# TTYH3 Protein tweety homolog 3 in Homo sapiens (entries 1 to 269 of 539)

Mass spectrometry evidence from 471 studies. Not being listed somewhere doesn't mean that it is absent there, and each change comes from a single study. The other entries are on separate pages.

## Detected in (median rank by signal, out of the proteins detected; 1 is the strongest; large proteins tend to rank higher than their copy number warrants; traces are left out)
- NLF cells | rank 120 of 3600 (1 study)
- H4 cells | rank 550 of 5100 (1 study)
- RCC4 cells | rank 700 of 6300 (1 study)
- IMR-90 cells | rank 930 of 7500 (1 study)
- LN-229 cells | rank 350 of 1100 (1 study)
- cortical neurons | rank 530 of 2200 (1 study)
- microglia | rank 1000 of 7200 (1 study)
- neural stem cells | rank 1100 of 8400 (2 studies, 840 to 1400)
- LGG275 astrocytoma cells | rank 930 of 5300 (1 study)
- hepatic stellate cells | rank 1200 of 6400 (1 study)
- iPSC-derived microglia | rank 870 of 3100 (3 studies, 180 to 4300)
- iPSC-derived endothelial cells | rank 1400 of 6700 (1 study)
- valve interstitial cells | rank 1500 of 7600 (1 study)
- astrocytes (Homo sapiens with Human immunodeficiency virus 1 with Severe acute respiratory syndrome coronavirus 2) | rank 1400 of 5600 (1 study)
- iPSC-derived astrocytes (Homo sapiens with JC polyomavirus) | rank 1600 of 7600 (1 study)
- proximal tubular epithelial cells | rank 1500 of 6400 (1 study)
- brain organoids (Homo sapiens with Oropouche virus) | rank 1300 of 5200 (1 study)
- iPSC-derived cardioids | rank 1300 of 4600 (1 study)
- monocyte-derived macrophages | rank 1500 of 5800 (4 studies, 750 to 1800)
- A673 cells | rank 1500 of 6300 (1 study)
- iPSC-derived macrophages | rank 1300 of 4500 (4 studies, 600 to 2200)
- SW1710 cells | rank 1000 of 2500 (1 study)
- astrocytes (Homo sapiens with Severe acute respiratory syndrome coronavirus 2) | rank 1500 of 5600 (1 study)
- patient-derived glioblastoma cells | rank 1300 of 4100 (1 study)
- JHOC-5 cells | rank 1800 of 6900 (2 studies, 1500 to 2000)
- patient-derived tumoroids | rank 1800 of 6600 (1 study)
- astrocytes | rank 1500 of 4800 (2 studies, 1100 to 2000)
- Ewing sarcoma cells | rank 1900 of 7300 (1 study)
- blood platelets | rank 1300 of 3200 (3 studies, 1200 to 1700)
- cortical organoids | rank 1600 of 4900 (4 studies, 1300 to 2500)
- hepatocyte-like cells | rank 1300 of 3300 (1 study)
- WM239A cells | rank 2000 of 7200 (1 study)
- THP-1 cells | rank 1800 of 6000 (5 studies, 1400 to 3900)
- 3D bone model | rank 1400 of 3300 (1 study)
- WI-38 cells | rank 1200 of 2500 (1 study)
- intestinal epithelial cell monolayers | rank 1800 of 5500 (1 study)
- osteoblasts | rank 2100 of 7100 (1 study)
- neural progenitor cells | rank 2000 of 6500 (4 studies, 900 to 3700)
- KM12C cells | rank 2100 of 6800 (1 study)
- aortic endothelial cells | rank 2000 of 6100 (2 studies, 980 to 3000)
- iPSC-derived dopaminergic neurons | rank 2400 of 8800 (1 study)
- IGROV1 cells | rank 1900 of 5200 (1 study)
- iPSC-derived neural cells | rank 2400 of 8300 (1 study)
- BE(2)-C cells | rank 2300 of 7400 (1 study)
- SW1463 cells | rank 2400 of 8600 (1 study)
- cerebral organoids | rank 2100 of 6100 (7 studies, 1700 to 2400)
- Huh7 cells (Homo sapiens with Severe acute respiratory syndrome coronavirus 2) | rank 2300 of 7600 (1 study)
- hTERT-BJ-5ta fibroblasts | rank 1300 of 2300 (1 study)
- kidney endothelial cells | rank 2500 of 8500 (1 study)
- urine | rank 1300 of 2300 (1 study)
- dermal fibroblasts | rank 2100 of 5700 (7 studies, 1200 to 2900)
- neural stem cell spheroids | rank 1400 of 2600 (1 study)
- iPSC-derived neurons | rank 2300 of 6900 (5 studies, 840 to 2600)
- choroid plexus organoids | rank 2200 of 6300 (1 study)
- lung endothelial cells | rank 2600 of 8500 (1 study)
- cholangiocytes | rank 2400 of 7500 (1 study)
- MO3.13 cells | rank 1200 of 1700 (1 study)
- Calu-3 cells (Homo sapiens with Severe acute respiratory syndrome coronavirus 2) | rank 2400 of 7400 (3 studies, 2000 to 4400)
- endothelial colony forming cells | rank 2600 of 8300 (1 study)
- iPSC-derived cardiomyocytes | rank 2300 of 6700 (2 studies, 1400 to 3200)
- lung microvascular endothelial cells | rank 1900 of 4600 (1 study)
- cerebellum | rank 1800 of 3700 (3 studies, 1400 to 2600)
- platelets | rank 1700 of 3500 (4 studies, 800 to 2200)
- esophagus | rank 1300 of 1900 (1 study)
- SW620 cells | rank 2400 of 6800 (3 studies, 1300 to 4500)
- prefrontal cortex | rank 2700 of 8500 (1 study)
- olfactory neuroepithelial cells | rank 1600 of 2900 (1 study)
- Tig120 fibroblasts | rank 1700 of 3500 (1 study)
- brain endothelial cells | rank 2700 of 8500 (1 study)
- induced neurons | rank 2500 of 6900 (4 studies, 1900 to 3200)
- iPSC-derived midbrain dopaminergic neurons | rank 2500 of 6800 (2 studies, 940 to 4000)
- podocytes | rank 1500 of 2400 (1 study)
- SF188 cells | rank 1600 of 2800 (1 study)
- limbal epithelial stem cells | rank 1900 of 4100 (1 study)
- U2OS cells | rank 2500 of 6600 (13 studies, middle half 1700 to 4300)
- kidney tubular epithelial cells | rank 2900 of 9200 (1 study)
- pluripotent stem cell-derived neurons | rank 2000 of 4100 (1 study)
- SK-MEL-28 cells | rank 2600 of 7000 (2 studies, 1000 to 4200)
- cerebral cortex | rank 2400 of 6200 (2 studies, 1900 to 3000)
- melanoma cells | rank 2700 of 7400 (1 study)
- umbilical vein endothelial cells | rank 2400 of 5600 (4 studies, 1100 to 3100)
- iPSC-derived cortical neurons | rank 2300 of 5500 (2 studies, 2200 to 2500)
- ERα-CALUX cells | rank 2200 of 4700 (1 study)
- H226 cells | rank 1800 of 3100 (1 study)
- HUVEC | rank 2500 of 6300 (6 studies, 1200 to 5700)
- NB4 cells | rank 2000 of 3800 (1 study)
- telencephalic organoids | rank 2500 of 5900 (1 study)
- SK-N-BE(2) cells | rank 2600 of 6600 (2 studies, 1600 to 3700)
- iPSC-derived astrocytes | rank 2700 of 6900 (3 studies, 710 to 3000)
- 293T cells (Homo sapiens with Severe acute respiratory syndrome coronavirus 2) | rank 2800 of 7600 (1 study)
- Huh7 cells (Homo sapiens with MERS coronavirus) | rank 2700 of 6900 (1 study)
- blood outgrowth endothelial cells | rank 3000 of 8300 (1 study)
- 293T cells | rank 2900 of 7600 (1 study)
- skin-derived mast cells | rank 2100 of 4100 (1 study)
- brain microvascular endothelial cells | rank 2400 of 5100 (4 studies, 1800 to 4300)
- THP-1 macrophages | rank 2500 of 5600 (2 studies, 2400 to 2700)
- Huh7 cells (Homo sapiens with SARS coronavirus) | rank 2700 of 6500 (1 study)
- induced pluripotent stem cells | rank 3000 of 7800 (11 studies, middle half 2300 to 3800)
- liver endothelial cells | rank 3100 of 8400 (1 study)
- endothelial cells | rank 2300 of 4300 (1 study)
- BT-549 cells | rank 2900 of 7000 (3 studies, 2100 to 4000)
- cardiac endothelial cells | rank 3200 of 8400 (1 study)
- aortic smooth muscle cells | rank 2500 of 5300 (1 study)
- coronary artery endothelial cells | rank 2200 of 3900 (2 studies, 2100 to 2300)
- EBC-1 cells | rank 3000 of 7100 (1 study)
- MelJuSo cells | rank 2900 of 6700 (1 study)
- liver sinusoidal endothelial cells | rank 2900 of 6800 (1 study)
- mesenchymal stem cells | rank 1800 of 2700 (1 study)
- Calu-3 cells | rank 3000 of 7400 (2 studies, 2400 to 3700)
- HFF-1 cells (Homo sapiens with Monkeypox virus) | rank 1900 of 3000 (1 study)
- jejunal enteroids | rank 2900 of 6700 (1 study)
- midbrain organoids | rank 2400 of 4400 (2 studies, 1500 to 3200)
- MV4-11 cells | rank 3000 of 6700 (3 studies, 2900 to 3000)
- pancreatic duct-like organoids | rank 2600 of 5200 (2 studies, 1400 to 3800)
- Hs 578T cells | rank 2800 of 5800 (1 study)
- stem cell-derived cardiomyocyte aggregates | rank 2300 of 4000 (1 study)
- A375R cells | rank 2700 of 5600 (1 study)
- hippocampal graft (Homo sapiens with Mus musculus) | rank 3200 of 7600 (1 study)
- iPSC-derived cardiomyocyte differentiation culture | rank 2400 of 4400 (1 study)
- double-positive cells | rank 2800 of 5800 (1 study)
- HFF-1 cells | rank 2700 of 5400 (3 studies, 800 to 5400)
- diffuse intrinsic pontine glioma cells | rank 2100 of 3300 (1 study)
- giant cell tumor of bone cells | rank 3100 of 7000 (1 study)
- bronchial epithelial cells | rank 2800 of 5500 (1 study)
- bronchial epithelial cells (Homo sapiens with Severe acute respiratory syndrome-related coronavirus) | rank 2800 of 5400 (1 study)
- bronchial epithelial cells (Homo sapiens with Severe acute respiratory syndrome coronavirus 2) | rank 2800 of 5400 (1 study)
- brainstem organoids | rank 2100 of 3000 (1 study)
- U251 cells | rank 2500 of 4500 (2 studies, 1900 to 3200)
- lentoid bodies | rank 3600 of 8700 (1 study)
- organotypic epidermis | rank 3200 of 6700 (1 study)
- skin fibroblasts | rank 2600 of 4400 (3 studies, 2500 to 4000)
- MIA PaCa-2 cells | rank 3400 of 7700 (2 studies, 2300 to 4600)
- frontal cortex | rank 2900 of 5500 (2 studies, 1900 to 3900)
- QBI-293 cells | rank 3300 of 7000 (1 study)
- GSC456 glioblastoma stem cells | rank 3300 of 7000 (1 study)
- hippocampus | rank 2800 of 5000 (2 studies)
- CA1 region of hippocampus | rank 2900 of 5300 (1 study)
- entorhinal cortex | rank 2800 of 4800 (1 study)
- olfactory bulb | rank 2300 of 3300 (1 study)
- KURAMOCHI cells | rank 2900 of 5100 (1 study)
- SH-SY5Y cells | rank 3500 of 7500 (11 studies, middle half 2600 to 4500)
- 1BR3-hTERT cells | rank 3500 of 7400 (1 study)
- Flp-In 293 cells | rank 3600 of 7700 (1 study)
- PANC-1 cells | rank 3600 of 7800 (3 studies, 3600 to 3700)
- RD cells | rank 3600 of 7700 (2 studies, 1100 to 6200)
- renal proximal tubular epithelial cells (Homo sapiens with BK polyomavirus) | rank 3300 of 6400 (1 study)
- Merkel cell carcinoma xenograft tumor (Homo sapiens with Mus musculus) | rank 4300 of 11000 (1 study)
- SK-N-BE(2)-C cells | rank 2900 of 4700 (1 study)
- foreskin fibroblasts | rank 3000 of 5100 (2 studies, 2100 to 3900)
- colon organoids | rank 3700 of 7500 (1 study)
- HEK293T cells | rank 3400 of 6300 (6 studies, 2300 to 6300)
- HT-1080 cells | rank 3900 of 8200 (3 studies, 1900 to 4300)
- coronary artery smooth muscle cells | rank 2700 of 3800 (1 study)
- bone marrow mesenchymal stem cells | rank 3600 of 7100 (1 study)
- bone marrow mesenchymal stromal cells | rank 3300 of 5800 (1 study)
- neurons | rank 3300 of 5800 (1 study)
- enteroids | rank 3400 of 6300 (1 study)
- renal proximal tubular epithelial cells | rank 3500 of 6400 (1 study)
- MFM223 and MDA-MB-231 cells | rank 3600 of 6900 (1 study)
- Huh7 cells | rank 3800 of 7400 (5 studies, 2300 to 5300)
- A549 cells | rank 3800 of 7500 (8 studies, middle half 3500 to 3900)
- HEK293T cells (Homo sapiens with Severe acute respiratory syndrome coronavirus 2) | rank 3200 of 5200 (1 study)
- prostate cancer organoids | rank 3700 of 7100 (1 study)
- NT2-D1 cells | rank 3100 of 4800 (1 study)
- mesangial cells | rank 3700 of 6800 (1 study)
- HEK293 cells | rank 3900 of 7700 (11 studies, middle half 3700 to 4700)
- pericytes (Homo sapiens with Severe acute respiratory syndrome coronavirus 2) | rank 3600 of 6500 (1 study)
- GAMG cells | rank 3700 of 7000 (2 studies, 3600 to 3900)
- HPNE cells | rank 3200 of 4900 (1 study)
- NCI-H660 cells | rank 4400 of 9500 (1 study)
- KM12SM cells | rank 3700 of 6700 (1 study)
- dermal microvascular endothelial cells | rank 3800 of 6700 (2 studies, 3200 to 4300)
- ovarian clear cell carcinoma cells | rank 3600 of 6100 (1 study)
- pancreatic cancer cells | rank 3700 of 6300 (1 study)
- stem cell-derived cerebral organoids | rank 3500 of 5600 (1 study)
- glioblastoma cells | rank 3900 of 7200 (3 studies, 1500 to 4600)
- pericytes (Homo sapiens with Human immunodeficiency virus 1 with Severe acute respiratory syndrome coronavirus 2) | rank 3800 of 6500 (1 study)
- perirhinal cortex | rank 3300 of 4900 (1 study)
- T-REx-293 cells | rank 4500 of 8900 (1 study)
- embryonic stem cells | rank 4500 of 9000 (3 studies, 2300 to 5100)
- EA.hy926 cells | rank 4200 of 7900 (2 studies, 4100 to 4300)
- differentiated neural progenitor cells | rank 3700 of 5900 (1 study)
- fibroblasts | rank 4000 of 7000 (4 studies, 2600 to 4500)
- Hep3B2.1-7 cells | rank 3900 of 6600 (1 study)
- SU.86.86 cells | rank 4300 of 7900 (1 study)
- cardiac organoids | rank 3900 of 6600 (1 study)
- DAOY cells | rank 3700 of 5900 (2 studies, 2700 to 4800)
- K029A cells | rank 4000 of 6600 (1 study)
- peripheral blood leukemia cells | rank 3700 of 5800 (1 study)
- BEAS-2B cells | rank 3500 of 5200 (2 studies, 1800 to 5300)
- TEX cells | rank 4100 of 6800 (1 study)
- synovial fibroblasts | rank 3900 of 6000 (1 study)
- cultured adipocytes | rank 3900 of 6000 (1 study)
- SaOS-2 cells | rank 4200 of 7000 (1 study)
- placenta barrier model | rank 4300 of 7000 (1 study)
- HepG2 cells | rank 4300 of 7200 (9 studies, middle half 3400 to 4600)
- N/TERT-1 keratinocytes | rank 4300 of 6900 (1 study)
- metastatic pancreatic ductal adenocarcinoma tumor | rank 4300 of 7000 (1 study)
- SW480 cells | rank 4600 of 7900 (3 studies, 3500 to 5700)
- jejunal enterocytes | rank 4100 of 6200 (1 study)
- MDA-MB-231 cells | rank 4700 of 8200 (2 studies, 4500 to 4800)
- peripheral blood mononuclear cells | rank 4100 of 6300 (3 studies, 3800 to 4300)
- MCF-7 cells | rank 4500 of 7400 (1 study)
- osteosarcoma cells | rank 4400 of 7100 (1 study)
- cancer cell lines | rank 4500 of 7300 (1 study)
- D283 Med cells | rank 5100 of 9600 (1 study)
- DKFZ-BT40 cells | rank 4000 of 5600 (1 study)
- HFFF2 cells | rank 4300 of 6700 (1 study)
- pericytes | rank 4300 of 6500 (1 study)
- BT-20 cells | rank 4800 of 8100 (1 study)
- fibroblasts (Homo sapiens with Murine respirovirus) | rank 4600 of 7300 (1 study)
- retinal pigment epithelium | rank 4500 of 7100 (1 study)
- MOLT-4 cells | rank 4200 of 6100 (1 study)
- HAP1 cells | rank 4600 of 7200 (5 studies, 2600 to 5400)
- gastric cancer cell lines | rank 4700 of 7500 (1 study)
- fibroblasts (Homo sapiens with Human betaherpesvirus 5) | rank 4600 of 6900 (1 study)
- SW1990 cells | rank 4600 of 7000 (1 study)
- ovarian tumor | rank 4400 of 6400 (1 study)
- A549 cells (Homo sapiens with Influenza A virus) | rank 5200 of 8800 (2 studies, 4800 to 5700)
- ARPE-19 cells | rank 5100 of 8300 (1 study)
- PC-3 cells | rank 4900 of 7600 (3 studies)
- SNU-C5 cells (Homo sapiens with Escherichia coli) | rank 5400 of 9100 (1 study)
- SNU-C5 cells | rank 5100 of 8000 (1 study)
- iPSC-derived neuronal cells | rank 5000 of 7600 (1 study)
- T24 cells | rank 5100 of 7700 (2 studies, 3400 to 6700)
- RKO cells | rank 4900 of 7300 (1 study)
- MD55A3 cells | rank 5100 of 7700 (1 study)
- head and neck squamous cell carcinoma tumor | rank 5600 of 9200 (1 study)
- HT-29 cells | rank 5600 of 9400 (2 studies, 4700 to 6600)
- hTERT RPE-1 cells | rank 5000 of 7100 (1 study)
- Caco-2 cells | rank 5100 of 7400 (1 study)
- Caco-2 cells (Homo sapiens with Severe acute respiratory syndrome coronavirus 2) | rank 5100 of 7400 (1 study)
- embryoid bodies | rank 5800 of 9500 (1 study)
- COR-L24 cells | rank 5500 of 8500 (1 study)
- iPSC-derived retinal pigment epithelium | rank 5200 of 7600 (1 study)
- KCNR cells | rank 5600 of 8700 (1 study)
- LM2 cells | rank 5100 of 7400 (1 study)
- HCT116 cells | rank 5300 of 7800 (1 study)
- medulloblastoma | rank 5600 of 8200 (1 study)
- LNCaP cells | rank 5900 of 8800 (1 study)
- medulloblastoma tumor | rank 5700 of 8300 (1 study)
- 1321N1 cells | rank 6700 of 11000 (1 study)
- colorectal tumor | rank 6600 of 10000 (1 study)
- MDA-MB-468 cells | rank 7100 of 11000 (1 study)
- LS180 cells | rank 7500 of 11000 (1 study)

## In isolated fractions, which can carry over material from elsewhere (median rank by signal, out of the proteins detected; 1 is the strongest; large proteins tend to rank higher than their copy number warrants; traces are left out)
- NB-EBC1 cells, plasma membrane | rank 96 of 5000 (1 study)
- A549 cells, late endosomes (Homo sapiens with Influenza A virus) | rank 150 of 7200 (1 study)
- NLF cells, plasma membrane | rank 120 of 4300 (1 study)
- IGR37 cells, insoluble secretome fraction | rank 38 of 420 (1 study)
- A3.01 cells, extracellular vesicles | rank 64 of 770 (1 study)
- 786-O cells, extracellular vesicles | rank 62 of 690 (1 study)
- MT-2 cells, extracellular vesicles (Homo sapiens with human T-lymphotropic virus 1) | rank 58 of 570 (1 study)
- PC-3 cells, extracellular vesicles | rank 68 of 670 (1 study)
- HEK293T cells, lysosomes | rank 160 of 2700 (1 study)
- MIHA cells, extracellular vesicles | rank 140 of 1800 (1 study)
- BxPC-3 cells, extracellular vesicles (Homo sapiens with Rattus norvegicus) | rank 120 of 960 (1 study)
- LAPC-4 cells, extracellular vesicles | rank 290 of 5600 (1 study)
- OMM2.5 cells, extracellular vesicles | rank 150 of 1600 (1 study)
- cardiac progenitor cells, extracellular vesicles | rank 120 of 960 (2 studies, 110 to 130)
- BxPC-3 cells, extracellular vesicles | rank 240 of 3600 (2 studies, 28 to 460)
- MRC-5 cells, membranes | rank 220 of 2800 (1 study)
- SH-SY5Y cells, plasma membrane | rank 280 of 4600 (1 study)
- AGS cells, extracellular vesicles | rank 170 of 1400 (1 study)
- myoblasts, membranes | rank 260 of 3000 (1 study)
- SK-N-BE(2)-C cells, plasma membrane | rank 340 of 4900 (1 study)
- NBL-S cells, plasma membrane | rank 370 of 4800 (1 study)
- ARPE-19 cells, extracellular vesicles | rank 230 of 1700 (1 study)
- glioma cells, extracellular vesicles | rank 170 of 980 (1 study)
- NGP cells, plasma membrane | rank 410 of 5500 (1 study)